**Clostridioides difficile CD630_13570 (Peptidyl-prolyl isomerase)**

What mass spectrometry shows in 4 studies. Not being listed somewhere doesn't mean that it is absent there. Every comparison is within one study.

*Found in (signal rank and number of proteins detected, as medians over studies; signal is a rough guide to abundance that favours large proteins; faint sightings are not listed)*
- cultured cells (Clostridioides difficile with Agathobacter rectalis) | no. 130 of 1700 (1 study)
- cultured cells | no. 130 of 1600 (3 studies, 75 to 160)

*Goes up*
- spores vs vegetative cells — spores of Clostridioides difficile 630 vs vegetative cells of Clostridioides difficile 630 grown in culture — 82x (n=3)

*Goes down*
- co-culture with Agathobacter rectalis vs mono-culture — Clostridioides difficile 630 grown anaerobically in mGAM medium — 1.6x (n=4)